# Rattus norvegicus Tle3, Transducin-like enhancer protein 3

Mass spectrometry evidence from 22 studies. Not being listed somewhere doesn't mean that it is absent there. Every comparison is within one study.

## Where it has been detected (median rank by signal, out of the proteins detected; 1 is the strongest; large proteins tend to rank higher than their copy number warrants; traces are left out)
- prostate: no. 1200 of 3900 (1 study)
- heart primordium: no. 1700 of 7200 (1 study)
- PC12 cells: no. 1300 of 3900 (1 study)
- thymus: no. 1700 of 3800 (1 study)
- NR8383 cells: no. 2200 of 6000 (1 study)
- INS-1 832/13 cells: no. 1700 of 3200 (1 study)
- cultured neuronal cells: no. 2600 of 6300 (1 study)
- primitive heart tube: no. 2900 of 7100 (1 study)
- cerebellum molecular layer: no. 2700 of 5100 (1 study)
- R28 cells: no. 2600 of 4200 (1 study)
- spinal cord: no. 3200 of 5700 (2 studies, 3000 to 3400)
- submandibular gland: no. 3000 of 4700 (1 study)
- cerebellar white matter: no. 3200 of 4900 (1 study)
- hippocampus: no. 4300 of 8900 (2 studies, 3900 to 4700)
- frontal cortex: no. 3900 of 6700 (1 study)
- INS-1E cells: no. 5300 of 10000 (1 study)
- neurointermediate lobe of pituitary: no. 4600 of 7400 (2 studies, 3900 to 5300)
- bone marrow mesenchymal stromal cells: no. 4800 of 7300 (1 study)

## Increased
- neonatal rat ventricular myocytes in culture | Tbx18 transduction vs GFP transduction | 1.4-fold (n=5)
- T10 spinal cord tissue of adult female rats | spinal cord injury vs sham-operated control | quantified only in injury (n=3)

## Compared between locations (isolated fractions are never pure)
- Rattus norvegicus INS-1E cells | membrane fraction vs total lysate | 2-fold lower (n=3)

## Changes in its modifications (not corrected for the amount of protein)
- T328 phosphorylation (Q9JIT3): differentiated rat L6 myotubes | hyperosmotic stress vs untreated | 7-fold lower (n=3)
- T334 phosphorylation (Q9JIT3): differentiated rat L6 myotubes | hyperosmotic stress vs untreated | 6.8-fold lower (n=3)